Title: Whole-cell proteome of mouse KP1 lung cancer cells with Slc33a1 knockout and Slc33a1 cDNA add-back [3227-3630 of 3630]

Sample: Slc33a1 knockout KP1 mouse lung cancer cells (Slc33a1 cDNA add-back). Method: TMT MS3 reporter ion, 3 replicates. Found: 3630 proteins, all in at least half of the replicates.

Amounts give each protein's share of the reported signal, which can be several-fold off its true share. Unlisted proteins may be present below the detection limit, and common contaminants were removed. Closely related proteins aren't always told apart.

Bpnt1: 24 ppm; Men1: 24 ppm; Amfr: 24 ppm; Mrpl18: 24 ppm; Vill: 24 ppm; Pxdn: 24 ppm; Ddx24: 24 ppm; Snx1: 24 ppm; Iqgap2: 24 ppm; Thnsl1: 24 ppm; Manba: 24 ppm; Prpf38b: 24 ppm; Vps51: 24 ppm; Serhl: 24 ppm; Kif1c: 24 ppm; Ube2h: 24 ppm; Dnttip2: 24 ppm.
Klhl9: 24 ppm; Cbr4: 24 ppm; Ccn1: 24 ppm; Rras: 24 ppm; Sh3pxd2b: 24 ppm; Pik3r4: 24 ppm; Slc16a3: 24 ppm; Phf5a: 24 ppm; Ccdc93: 24 ppm; Chtf18: 24 ppm; Znf800: 24 ppm; Babam1: 24 ppm; Psmb7: 23 ppm; Ensa: 23 ppm; Chka: 23 ppm; Syap1: 23 ppm; Shroom2: 23 ppm.
Lims1: 23 ppm; Kif16b: 23 ppm; Bltp2: 23 ppm; Bms1: 23 ppm; Nbea: 23 ppm; Dhrs4: 23 ppm; Bmi1: 23 ppm; Rpap2: 23 ppm; Prmt7: 23 ppm; Cnot10: 23 ppm; Scyl2: 23 ppm; Terf2ip: 23 ppm; Tnfaip8: 23 ppm; Zdhhc20: 23 ppm; Ncaph: 23 ppm; Lrrc41: 23 ppm; Taf5l: 23 ppm.
Mtrfr: 23 ppm; Iba57: 23 ppm; Cav2: 23 ppm; Sfxn5: 23 ppm; Pbx3: 23 ppm; Rab22a: 23 ppm; Pelo: 23 ppm; Rsbn1: 23 ppm; Txndc17: 22 ppm; Snw1: 22 ppm; Opa3: 22 ppm; Nid1: 22 ppm; Poglut3: 22 ppm; Exog: 22 ppm; Stx16: 22 ppm; Glmp: 22 ppm; Tmub1: 22 ppm.
Vps72: 22 ppm; Htatip2: 22 ppm; Sra1: 22 ppm; Lsm14b: 22 ppm; Rraga: 22 ppm; Efemp2: 22 ppm; Dr1: 22 ppm; Sccpdh: 22 ppm; Snx8: 22 ppm; Nup210: 22 ppm; UPF0235 protein C15orf40 homolog (Q9CRC3): 22 ppm; Txndc15: 22 ppm; Rida: 22 ppm; Cul4a: 22 ppm; Med17: 22 ppm; Med7: 22 ppm; Fyco1: 22 ppm.
Brk1: 22 ppm; Dcbld2: 21 ppm; Pex13: 21 ppm; Ppt1: 21 ppm; Strbp: 21 ppm; Polrmt: 21 ppm; Ddah2: 21 ppm; Tbc1d8b: 21 ppm; Lipa: 21 ppm; Znf148: 21 ppm; Seh1l: 21 ppm; Maz: 21 ppm; Haus1: 21 ppm; Arid4b: 21 ppm; Fto: 21 ppm; Myo18a: 21 ppm; Gsk3b: 21 ppm.
Smad4: 21 ppm; Optn: 21 ppm; Gtpbp3: 21 ppm; Nudt12: 21 ppm; Ripk1: 21 ppm; Sike1: 21 ppm; Med11: 21 ppm; Col5a1: 21 ppm; Aatf: 21 ppm; Vps36: 21 ppm; Cip2a: 21 ppm; Miga2: 21 ppm; Aif1l: 21 ppm; Csf1: 21 ppm; Timm17b: 20 ppm; Rap1gds1: 20 ppm; Cpox: 20 ppm.
Ahsa2: 20 ppm; Specc1l: 20 ppm; Tacc2: 20 ppm; Cd2bp2: 20 ppm; Myo10: 20 ppm; H6pd: 20 ppm; Gramd4: 20 ppm; Ilvbl: 20 ppm; UPF0598 protein C8orf82 homolog (Q8VE95): 20 ppm; Mcfd2: 20 ppm; Hmgcs1: 20 ppm; Rbfa: 20 ppm; Tbc1d10a: 20 ppm; Ptp4a2: 20 ppm; Tpm2: 20 ppm; Ero1b: 20 ppm; Flot1: 20 ppm.
Foxp4: 20 ppm; Arl6ip1: 20 ppm; Rela: 20 ppm; Clmn: 20 ppm; Xpr1: 20 ppm; Cmc1: 20 ppm; Timm21: 20 ppm; Txnrd2: 20 ppm; Smarcd3: 20 ppm; Dnajc9: 20 ppm; Rbm34: 20 ppm; Ranbp10: 20 ppm; Tjap1: 20 ppm; H3c14: 20 ppm; Fbxo38: 20 ppm; Topbp1: 20 ppm; Gtpbp1: 20 ppm.
Pccb: 20 ppm; Kif23: 19 ppm; Sfxn2: 19 ppm; Bag2: 19 ppm; Irf2bp1: 19 ppm; Polr2e: 19 ppm; Eps8l2: 19 ppm; Rab3d: 19 ppm; Prkra: 19 ppm; Kidins220: 19 ppm; Sec11a: 19 ppm; Gba2: 19 ppm; Ints2: 19 ppm; Arhgef12: 19 ppm; Nfat5: 19 ppm; Mmab: 19 ppm; Map4k5: 19 ppm.
Lrch2: 19 ppm; Slc12a6: 19 ppm; Wls: 19 ppm; Aff4: 19 ppm; Aldh6a1: 19 ppm; Nradd: 19 ppm; Dcaf8: 19 ppm; Ank3: 19 ppm; Ptbp2: 19 ppm; Ern1: 19 ppm; Rcor3: 19 ppm; Ifngr1: 19 ppm; Tmem98: 19 ppm; Orc2: 19 ppm; Arfgap2: 19 ppm; Gins2: 19 ppm; Hypk: 18 ppm.
Ostf1: 18 ppm; Ankrd50: 18 ppm; Pak1: 18 ppm; Skic3: 18 ppm; Pip4k2b: 18 ppm; Ap1s1: 18 ppm; Yipf5: 18 ppm; Pwp1: 18 ppm; Adck1: 18 ppm; Oxsm: 18 ppm; Ube2o: 18 ppm; Pum1: 18 ppm; Thumpd1: 18 ppm; Sppl2a: 18 ppm; Pam16: 18 ppm; Dgat1: 18 ppm; Lsm14a: 18 ppm.
Atp11b: 18 ppm; Rnaseh1: 18 ppm; Tfb2m: 18 ppm; Rxrb: 18 ppm; Anp32b: 18 ppm; Ahcyl2: 18 ppm; Vps39: 18 ppm; Mob1b: 18 ppm; Mospd2: 18 ppm; Commd3: 18 ppm; Znf330: 18 ppm; Rnpep: 18 ppm; Txnl4a: 17 ppm; Wdr74: 17 ppm; Lias: 17 ppm; Hgh1: 17 ppm; Abhd17b: 17 ppm.
Eml2: 17 ppm; Rptor: 17 ppm; Dap: 17 ppm; Tanc1: 17 ppm; Slc27a4: 17 ppm; Dlgap5: 17 ppm; Tmem30a: 17 ppm; Lamtor2: 17 ppm; Dip2b: 17 ppm; Paip1: 17 ppm; Tmem14c: 17 ppm; Angel2: 17 ppm; Prkdc: 17 ppm; Hdac6: 17 ppm; Gtf2a1: 17 ppm; Bicd2: 17 ppm; Synj1: 17 ppm.
Pyurf: 17 ppm; Flrt3: 17 ppm; Taco1: 17 ppm; Gcfc2: 17 ppm; Ngrn: 17 ppm; Ube4a: 17 ppm; Wdr11: 17 ppm; Fkbp15: 17 ppm; Nhlrc3: 17 ppm; Gpkow: 17 ppm; Mapk3: 17 ppm; Slc4a1ap: 16 ppm; Fryl: 16 ppm; Sh3d19: 16 ppm; Eogt: 16 ppm; Hspbp1: 16 ppm; Rhbdf1: 16 ppm.
Tut7: 16 ppm; Rnf213: 16 ppm; Mocs1: 16 ppm; Rragb: 16 ppm; Anapc7: 16 ppm; Trappc12: 16 ppm; Heatr6: 16 ppm; Septin8: 16 ppm; Znhit6: 16 ppm; Dhx29: 16 ppm; Ftsj1: 16 ppm; Sigmar1: 16 ppm; Ndufs5: 16 ppm; Chrac1: 16 ppm; Pus7: 16 ppm; Snta1: 16 ppm; Comtd1: 16 ppm.
Tma7: 16 ppm; Mt1: 16 ppm; Tmem168: 16 ppm; Tia1: 16 ppm; Pola1: 16 ppm; Gm27029: 16 ppm; Gm10320: 16 ppm; Entpd5: 16 ppm; Sco2: 16 ppm; Uba5: 15 ppm; Swap70: 15 ppm; Ankrd1: 15 ppm; Tmem245: 15 ppm; Ppp2r5c: 15 ppm; Shmt1: 15 ppm; Tubb4a: 15 ppm; Eif4a2: 15 ppm.
Strn4: 15 ppm; Dnajb14: 15 ppm; Smg1: 15 ppm; Bid: 15 ppm; Jund: 15 ppm; Ppp1r14b: 15 ppm; Ptcd2: 15 ppm; Agpat2: 15 ppm; Ube2g1: 15 ppm; Psmd9: 15 ppm; Vps37c: 15 ppm; Ngly1: 15 ppm; Slc6a9: 15 ppm; Atp6v1d: 15 ppm; Git1: 15 ppm; Necap2: 15 ppm; Lgals9: 15 ppm.
Adgre5: 15 ppm; Gns: 15 ppm; Ndufaf3: 14 ppm; Aldh16a1: 14 ppm; Stk4: 14 ppm; Osbpl8: 14 ppm; Ate1: 14 ppm; Mtmr2: 14 ppm; E2f4: 14 ppm; Magi3: 14 ppm; Polr2m: 14 ppm; Flad1: 14 ppm; Fnta: 14 ppm; Acat3: 14 ppm; Kif15: 14 ppm; Ncoa3: 14 ppm; Ykt6: 14 ppm.
Fbxo6: 14 ppm; Nudcd3: 14 ppm; Prcc: 14 ppm; Ppp4r1: 14 ppm; Trmt2a: 14 ppm; Gcc2: 14 ppm; Selenos: 14 ppm; Pycr1: 14 ppm; Pfkp: 14 ppm; Ptpa: 14 ppm; Cdk6: 14 ppm; Amacr: 14 ppm; Polr2h: 14 ppm; Lmf1: 14 ppm; Ppme1: 14 ppm; Ufm1: 14 ppm; Serpinb6b: 14 ppm.
Bet1l: 13 ppm; Znf706: 13 ppm; Psmb2: 13 ppm; Nutf2: 13 ppm; Klc2: 13 ppm; Mlkl: 13 ppm; Cacfd1: 13 ppm; Ggh: 13 ppm; Rpe: 13 ppm; Glmn: 13 ppm; Dus3l: 13 ppm; Methig1: 13 ppm; Thoc2: 13 ppm; UPF0690 protein C1orf52 homolog (Q9CWU4): 13 ppm; Acaa1b: 13 ppm; Fmn1: 13 ppm; Aspscr1: 13 ppm.
Pdxk: 12 ppm; Ubfd1: 12 ppm; Uncharacterized protein C9orf85 homolog (Q9CQ90): 12 ppm; Slc23a2: 12 ppm; Sec24d: 12 ppm; Tiprl: 12 ppm; Ube2s: 12 ppm; Gstm5: 12 ppm; Uchl3: 12 ppm; Apeh: 12 ppm; Bax: 12 ppm; Abcb6: 12 ppm; Nudt19: 12 ppm; Cmtr2: 12 ppm; Ptgr2: 12 ppm; Mapk10: 12 ppm; Cdk4: 11 ppm.
Pgm2: 11 ppm; Ikbkg: 11 ppm; Pgls: 11 ppm; Slco2a1: 11 ppm; Ppm1a: 11 ppm; Mif: 11 ppm; Pfkm: 11 ppm; Tex2: 11 ppm; Mt2: 11 ppm; Usp16: 11 ppm; Timeless: 11 ppm; Otulin: 11 ppm; Ppp6c: 10 ppm; Fcho2: 10 ppm; Hint1: 10 ppm; Ric8a: 9.8 ppm; Enah: 9.8 ppm.
Kti12: 9.8 ppm; Rbp1: 9.6 ppm; Ppp5c: 9.6 ppm; Jagn1: 9.5 ppm; Pdcl3: 9.3 ppm; Adprh: 9.2 ppm; Xpot: 9.2 ppm; Carnmt1: 8.4 ppm; Mageh1: 8.1 ppm; Ccs: 7.9 ppm; Pgp: 7.8 ppm; Pla2g4a: 7.4 ppm; Pls1: 7.4 ppm.